**Whole-cell proteome of mouse hepatocytes reprogrammed into progenitor-like cells (1 to 238 of 3823)**

Hepatocytes were isolated by liver perfusion from adult control mice, which carry floxed Pkdcc alleles but no Cre. They were cultured for two to four weeks in reduced-serum medium with Y/A/C: the ROCK inhibitor Y-27632, the TGF-β receptor inhibitor A-83-01 and the GSK3 inhibitor CHIR99021. This cocktail converts mature hepatocytes into expandable bipotent progenitor-like cells that express SOX9. Whole cell lysates were analysed.

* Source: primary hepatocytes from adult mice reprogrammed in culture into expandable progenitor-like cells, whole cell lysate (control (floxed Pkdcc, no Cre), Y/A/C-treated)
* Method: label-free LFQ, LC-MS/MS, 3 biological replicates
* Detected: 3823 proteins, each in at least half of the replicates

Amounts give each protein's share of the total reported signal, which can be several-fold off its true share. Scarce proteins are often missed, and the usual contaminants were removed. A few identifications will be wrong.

Actg1 (Actin, cytoplasmic 2): 21000 ppm; Myh9 (Myosin-9): 14000 ppm; Vim (Vimentin): 13000 ppm; Ces1d (Carboxylesterase 1D): 12000 ppm; Glud1 (Glutamate dehydrogenase 1, mitochondrial): 10000 ppm; Gstm1 (Glutathione S-transferase Mu 1): 9900 ppm; Flna (Filamin-A): 9900 ppm; Eef1a1 (Elongation factor 1-alpha 1): 9300 ppm; H4c1 (Histone H4): 9200 ppm; Eno1 (Alpha-enolase): 8400 ppm; Atp5f1b (ATP synthase F(1) complex catalytic subunit beta, mitochondrial): 8300 ppm; Prdx1 (Peroxiredoxin-1): 8000 ppm; Krt8 (Keratin, type II cytoskeletal 8): 7600 ppm; Tkt (Transketolase): 7400 ppm; Tubb4b (Tubulin beta-4B chain): 6700 ppm; Actn4 (Alpha-actinin-4): 6700 ppm; Krt18 (Keratin, type I cytoskeletal 18): 6600 ppm; Tuba1a/Tuba3a (Tubulin alpha-1A chain): 6300 ppm; Hist1h2bp/H2bc12/H2bc4/… (Histone H2B type 1-P): 6200 ppm; Hspa5 (Endoplasmic reticulum chaperone BiP): 5800 ppm; Gapdh (Glyceraldehyde-3-phosphate dehydrogenase): 5800 ppm.
Atp5f1a (ATP synthase F(1) complex subunit alpha, mitochondrial): 5500 ppm; Aldh2 (Aldehyde dehydrogenase, mitochondrial): 5500 ppm; Gstp1/Gstp2 (Glutathione S-transferase P 1): 5500 ppm; Ppia (Peptidyl-prolyl cis-trans isomerase A): 5400 ppm; Anxa5 (Annexin A5): 5000 ppm; Hspa8 (Heat shock cognate 71 kDa protein): 5000 ppm; Lmna (Prelamin-A/C): 5000 ppm; Hsp90ab1 (Heat shock protein HSP 90-beta): 4900 ppm; H2ac20/Hist2h2aa1 (Histone H2A type 2-C): 4800 ppm; Tpm3-rs7 (Tropomyosin 3, related sequence 7): 4700 ppm; Flnb (Filamin-B): 4700 ppm; Idh2 (Isocitrate dehydrogenase [NADP], mitochondrial): 4600 ppm; Pdia3 (Protein disulfide-isomerase A3): 4400 ppm; Eef2 (Elongation factor 2): 4400 ppm; Cat (Catalase): 4400 ppm; Mdh2 (Malate dehydrogenase, mitochondrial): 4400 ppm; Hspd1 (60 kDa heat shock protein, mitochondrial): 4300 ppm; Msn (Moesin): 4100 ppm; H3-3a/H3-5 (Histone H3.3): 3900 ppm; P4hb (Protein disulfide-isomerase): 3800 ppm; Clu (Clusterin): 3800 ppm.
Fn1 (Fibronectin): 3700 ppm; Ahnak (AHNAK nucleoprotein): 3700 ppm; Nme2 (Nucleoside diphosphate kinase B): 3500 ppm; Cltc (Clathrin heavy chain 1): 3500 ppm; Lgals1 (Galectin-1): 3500 ppm; Gsta3 (Glutathione S-transferase A3): 3300 ppm; Tagln2 (Transgelin-2): 3300 ppm; Ctsd (Cathepsin D): 3300 ppm; Anxa3 (Annexin A3): 3300 ppm; Psap (Prosaposin): 3300 ppm; Hspa9 (Stress-70 protein, mitochondrial): 3200 ppm; Dync1h1 (Cytoplasmic dynein 1 heavy chain 1): 3200 ppm; Ywhae (14-3-3 protein epsilon): 3200 ppm; Prdx6 (Peroxiredoxin-6): 3100 ppm; Vcp (Transitional endoplasmic reticulum ATPase): 3100 ppm; Actn1 (Alpha-actinin-1): 3000 ppm; Aldh1a1 (Aldehyde dehydrogenase 1A1): 3000 ppm; Slc25a4 (ADP/ATP translocase 1): 2900 ppm; Ephx1 (Epoxide hydrolase 1): 2900 ppm; Tpm4 (Tropomyosin alpha-4 chain): 2900 ppm; Pkm (Pyruvate kinase PKM): 2700 ppm.
Aldoa (Fructose-bisphosphate aldolase A): 2700 ppm; Hsp90aa1 (Heat shock protein HSP 90-alpha): 2700 ppm; Sptan1 (Spectrin alpha chain, non-erythrocytic 1): 2600 ppm; Pgk1 (Phosphoglycerate kinase 1): 2600 ppm; Tpi1 (Triosephosphate isomerase): 2500 ppm; Hsp90b1 (Endoplasmin): 2500 ppm; Ywhaz (14-3-3 protein zeta/delta): 2500 ppm; Got2 (Aspartate aminotransferase, mitochondrial): 2400 ppm; Anxa6 (Annexin A6): 2400 ppm; Pgam1 (Phosphoglycerate mutase 1): 2300 ppm; Anxa4 (Annexin A4): 2200 ppm; Apoe (Apolipoprotein E): 2200 ppm; Cps1 (Carbamoyl-phosphate synthase [ammonia], mitochondrial): 2200 ppm; Pfn1 (Profilin-1): 2200 ppm; Myl6 (Myosin light polypeptide 6): 2100 ppm; Pebp1 (Phosphatidylethanolamine-binding protein 1): 2100 ppm; Tgm2 (Protein-glutamine gamma-glutamyltransferase 2): 2100 ppm; Gstt1 (Glutathione S-transferase theta-1): 2100 ppm; Eif4a1 (Eukaryotic initiation factor 4A-I): 2100 ppm; Abhd14b (Putative protein-lysine deacylase ABHD14B): 2000 ppm; Cfl1 (Cofilin-1): 2000 ppm.
Hspe1 (10 kDa heat shock protein, mitochondrial): 2000 ppm; Acadl (Long-chain specific acyl-CoA dehydrogenase, mitochondrial): 2000 ppm; Hadha (Trifunctional enzyme subunit alpha, mitochondrial): 2000 ppm; Hnrnpa3 (Heterogeneous nuclear ribonucleoprotein A3): 2000 ppm; Etfa (Electron transfer flavoprotein subunit alpha, mitochondrial): 1900 ppm; Pgd (6-phosphogluconate dehydrogenase, decarboxylating): 1900 ppm; Aco2 (Aconitate hydratase, mitochondrial): 1900 ppm; Anxa2 (Annexin A2): 1900 ppm; Sod1 (Superoxide dismutase [Cu-Zn]): 1800 ppm; Fasn (Fatty acid synthase): 1800 ppm; Eef1g (Elongation factor 1-gamma): 1800 ppm; Psma3 (Proteasome subunit alpha type-3): 1800 ppm; Phgdh (D-3-phosphoglycerate dehydrogenase): 1700 ppm; Acaa2 (3-ketoacyl-CoA thiolase, mitochondrial): 1700 ppm; Ganab (Neutral alpha-glucosidase AB): 1700 ppm; Calr (Calreticulin): 1700 ppm; Acta2/Actg2 (Actin, aortic smooth muscle): 1700 ppm; Gclc (Glutamate--cysteine ligase catalytic subunit): 1700 ppm; Shmt2 (Serine hydroxymethyltransferase, mitochondrial): 1600 ppm; Sorbs2 (Sorbin and SH3 domain-containing protein 2): 1600 ppm; Esd (S-formylglutathione hydrolase): 1600 ppm.
Cald1 (Caldesmon 1): 1600 ppm; Hnrnpa2b1 (Heterogeneous nuclear ribonucleoproteins A2/B1): 1600 ppm; Hnrnpu (Heterogeneous nuclear ribonucleoprotein U): 1600 ppm; H1-2 (Histone H1.2): 1600 ppm; Slc25a3 (Solute carrier family 25 member 3): 1500 ppm; Hnrnpk (Heterogeneous nuclear ribonucleoprotein K): 1500 ppm; Ldha (L-lactate dehydrogenase A chain): 1500 ppm; Tufm (Elongation factor Tu, mitochondrial): 1500 ppm; Vdac1 (Non-selective voltage-gated ion channel VDAC1): 1500 ppm; Rpl4 (Large ribosomal subunit protein uL4): 1500 ppm; Cs (Citrate synthase, mitochondrial): 1500 ppm; Uba1 (Ubiquitin-like modifier-activating enzyme 1): 1500 ppm; Gpi (Glucose-6-phosphate isomerase): 1500 ppm; Cap1 (Adenylyl cyclase-associated protein 1): 1500 ppm; Tln1 (Talin-1): 1400 ppm; Ppp1ca (Serine/threonine-protein phosphatase PP1-alpha catalytic subunit): 1400 ppm; Ogdh (2-oxoglutarate dehydrogenase complex component E1): 1400 ppm; Wdr1 (WD repeat-containing protein 1): 1400 ppm; Ywhag (14-3-3 protein gamma): 1400 ppm; Txnrd1 (Thioredoxin reductase 1, cytoplasmic): 1400 ppm; Hnrnpm (Heterogeneous nuclear ribonucleoprotein M): 1300 ppm.
Gns (N-acetylglucosamine-6-sulfatase): 1300 ppm; Phb2 (Prohibitin-2): 1300 ppm; Etfb (Electron transfer flavoprotein subunit beta): 1300 ppm; Rps8 (Small ribosomal subunit protein eS8): 1300 ppm; Hexb (Beta-hexosaminidase subunit beta): 1300 ppm; Rpsa (Small ribosomal subunit protein uS2): 1300 ppm; Glb1 (Beta-galactosidase): 1300 ppm; Mdh1 (Malate dehydrogenase, cytoplasmic): 1300 ppm; Tubb5 (Tubulin beta-5 chain): 1300 ppm; Prdx4 (Peroxiredoxin-4): 1300 ppm; Psat1 (Phosphoserine aminotransferase): 1300 ppm; Rnh1 (Ribonuclease inhibitor): 1300 ppm; Cndp2 (Cytosolic non-specific dipeptidase): 1300 ppm; Prdx5 (Peroxiredoxin-5, mitochondrial): 1300 ppm; Cyb5a (Cytochrome b5): 1300 ppm; Hmgb1 (High mobility group protein B1): 1200 ppm; Ctsb (Cathepsin B): 1200 ppm; Phb1 (Prohibitin 1): 1200 ppm; Pck2 (Phosphoenolpyruvate carboxykinase [GTP], mitochondrial): 1200 ppm; Rps3 (Small ribosomal subunit protein uS3): 1200 ppm; Hadhb (Trifunctional enzyme subunit beta, mitochondrial): 1200 ppm.
Cct3 (T-complex protein 1 subunit gamma): 1200 ppm; Rps4x (Small ribosomal subunit protein eS4): 1200 ppm; Uap1l1 (UDP-N-acetylhexosamine pyrophosphorylase-like protein 1): 1200 ppm; Plbd2 (Putative phospholipase B-like 2): 1200 ppm; Mif (Macrophage migration inhibitory factor): 1200 ppm; Arhgdia (Rho GDP-dissociation inhibitor 1): 1200 ppm; Slc25a24 (Mitochondrial adenyl nucleotide antiporter SLC25A24): 1200 ppm; Cyb5r3 (NADH-cytochrome b5 reductase 3): 1200 ppm; Ugt1a7 (UDP-glucuronosyltransferase 1A7): 1200 ppm; Myl12a (Myosin, light chain 12A, regulatory, non-sarcomeric): 1200 ppm; Vdac2 (Non-selective voltage-gated ion channel VDAC2): 1200 ppm; Ak3 (GTP:AMP phosphotransferase AK3, mitochondrial): 1200 ppm; Lasp1 (LIM and SH3 domain protein 1): 1200 ppm; Immt (MICOS complex subunit Mic60): 1200 ppm; Ctsa (Lysosomal protective protein): 1100 ppm; Rps3a (Small ribosomal subunit protein eS1): 1100 ppm; Ywhaq (14-3-3 protein theta): 1100 ppm; Rack1 (Small ribosomal subunit protein RACK1): 1100 ppm; Hspa4 (Heat shock 70 kDa protein 4): 1100 ppm; Ppib (Peptidyl-prolyl cis-trans isomerase B): 1100 ppm; Canx (Calnexin): 1100 ppm.
H2az2/H2az1 (Histone H2A.V): 1100 ppm; Gdi2 (Rab GDP dissociation inhibitor beta): 1100 ppm; Asah1 (Acid ceramidase): 1100 ppm; Ddx5 (Probable ATP-dependent RNA helicase DDX5): 1100 ppm; Atp5f1c (ATP synthase F(1) complex subunit gamma, mitochondrial): 1100 ppm; Plec (Plectin): 1100 ppm; Cbr1 (Carbonyl reductase [NADPH] 1): 1100 ppm; Manba (Beta-mannosidase): 1100 ppm; Cct8 (T-complex protein 1 subunit theta): 1100 ppm; Calm1 (Calmodulin): 1100 ppm; Sdha (Succinate dehydrogenase [ubiquinone] flavoprotein subunit, mitochondrial): 1100 ppm; Nars1 (Asparagine--tRNA ligase, cytoplasmic): 1100 ppm; Akr1a1 (Aldo-keto reductase family 1 member A1): 1100 ppm; Stip1 (Stress-induced-phosphoprotein 1): 1100 ppm; Ncl (Nucleolin): 1100 ppm; Lmnb1 (Lamin-B1): 1100 ppm; Rps7 (Small ribosomal subunit protein eS7): 1100 ppm; Rpl7a (Large ribosomal subunit protein eL8): 1100 ppm; Atp5po (ATP synthase peripheral stalk subunit OSCP, mitochondrial): 1100 ppm; Prdx2 (Peroxiredoxin-2): 1100 ppm; Ran (GTP-binding nuclear protein Ran): 1100 ppm.
Dld (Dihydrolipoyl dehydrogenase, mitochondrial): 1100 ppm; Cct5 (T-complex protein 1 subunit epsilon): 1100 ppm; Atp5pd (ATP synthase peripheral stalk subunit d, mitochondrial): 1100 ppm; Prdx3 (Thioredoxin-dependent peroxide reductase, mitochondrial): 1100 ppm; Dpysl2 (Dihydropyrimidinase-related protein 2): 1100 ppm; Abcc4 (ATP-binding cassette sub-family C member 4): 1100 ppm; Acads (Short-chain specific acyl-CoA dehydrogenase, mitochondrial): 1000 ppm; Pdia4 (Protein disulfide-isomerase A4): 1000 ppm; Man2b1 (Lysosomal alpha-mannosidase): 1000 ppm; Tpp1 (Tripeptidyl-peptidase 1): 1000 ppm; Cct2 (T-complex protein 1 subunit beta): 1000 ppm; Dbi (Acyl-CoA-binding protein): 1000 ppm; Gusb (Beta-glucuronidase): 1000 ppm; Rpl6 (Large ribosomal subunit protein eL6): 1000 ppm; Lonp1 (Lon protease homolog, mitochondrial): 1000 ppm; Gsta1 (Glutathione S-transferase A1): 1000 ppm; Selenbp1/Selenbp2 (Methanethiol oxidase): 1000 ppm; Uqcrc2 (Cytochrome b-c1 complex subunit 2, mitochondrial): 990 ppm; Naga (Alpha-N-acetylgalactosaminidase): 990 ppm; Sars1 (Serine--tRNA ligase, cytoplasmic): 990 ppm; Rps9 (Small ribosomal subunit protein uS4): 980 ppm.
Echs1 (Enoyl-CoA hydratase, mitochondrial): 980 ppm; Rpl3 (Large ribosomal subunit protein uL3): 980 ppm; Atp5pb (ATP synthase peripheral stalk subunit b, mitochondrial): 980 ppm; Gsta4 (Glutathione S-transferase A4): 970 ppm; Ugdh (UDP-glucose 6-dehydrogenase): 970 ppm; Creg1 (Protein CREG1): 960 ppm; Maoa (Amine oxidase [flavin-containing] A): 950 ppm; Txn (Thioredoxin): 950 ppm; Npm1 (Nucleophosmin): 940 ppm; Mthfd1l (Monofunctional C1-tetrahydrofolate synthase, mitochondrial): 940 ppm; Naglu (Alpha-N-acetylglucosaminidase): 940 ppm; Rpl5 (Large ribosomal subunit protein uL18): 940 ppm; Ahcy (Adenosylhomocysteinase): 940 ppm; Park7 (Parkinson disease protein 7 homolog): 940 ppm; Akr1c13 (Aldo-keto reductase family 1 member C13): 930 ppm; Idh1 (Isocitrate dehydrogenase [NADP] cytoplasmic): 920 ppm; Epdr1 (Mammalian ependymin-related protein 1): 920 ppm; Pdha1 (Pyruvate dehydrogenase E1 component subunit alpha, somatic form, mitochondrial): 920 ppm; Suclg1 (Succinate--CoA ligase [ADP/GDP-forming] subunit alpha, mitochondrial): 920 ppm; Lrpprc (Leucine-rich PPR motif-containing protein, mitochondrial): 910 ppm; Tcp1 (T-complex protein 1 subunit alpha): 910 ppm.
Cct4 (T-complex protein 1 subunit delta): 910 ppm; Rpl7 (Large ribosomal subunit protein uL30): 910 ppm; Copa (Coatomer subunit alpha): 910 ppm; Snd1 (Staphylococcal nuclease domain-containing protein 1): 910 ppm; Rps2 (Small ribosomal subunit protein uS5): 900 ppm; H2ac12/H2aj/H2ac15/… (Histone H2A type 1-H): 900 ppm; Eprs1 (Bifunctional glutamate/proline--tRNA ligase): 900 ppm.

The most abundant proteins are mainly cytoskeletal: actin, non-muscle myosin-9, filamins and vimentin, alongside the simple-epithelial keratins 8 and 18. Hepatocyte enzymes such as carboxylesterase 1D, glutamate dehydrogenase, catalase and several glutathione S-transferases remain prominent, showing that part of the liver programme persists after reprogramming. Strong vimentin and galectin-1 fit a partly dedifferentiated, progenitor-like state rather than mature hepatocytes.